== Cngb1 – Cyclic nucleotide-gated channel beta-1, Mus musculus ==

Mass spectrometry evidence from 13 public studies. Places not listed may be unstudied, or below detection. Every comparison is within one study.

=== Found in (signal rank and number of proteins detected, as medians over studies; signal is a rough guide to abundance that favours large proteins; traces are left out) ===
retina  #220 of 2300 (11 studies, middle half 200 to 550)
bone marrow monocytes  #2300 of 4100 (1 study)

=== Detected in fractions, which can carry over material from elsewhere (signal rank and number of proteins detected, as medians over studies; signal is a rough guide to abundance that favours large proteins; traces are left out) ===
retina, membranes  #300 of 1100 (1 study)

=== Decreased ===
retinas of adult C57BL/6J mice; Rho P23H/WT retinitis pigmentosa model vs wild type: 2.1-fold (n=8)
retina of dark-reared C57BL/6J mice at about postnatal day 37; rd10 retinal degeneration vs wild type, both dark-reared: 4.4-fold (n=4)
retinas of young adult C57BL/6J mice raised in the dark until P28 then in cyclic light; rd10 retinal degeneration vs wild type: quantified only in wild-type (n=6)
retina of Oat mutant mouse line; Oat knockout vs heterozygous: 2.4-fold (n=4)

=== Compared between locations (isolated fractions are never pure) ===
Mus musculus bone marrow monocytes; CD11b-high vs CD11b-low precursors, both from control mice: 1.6-fold lower (n=4)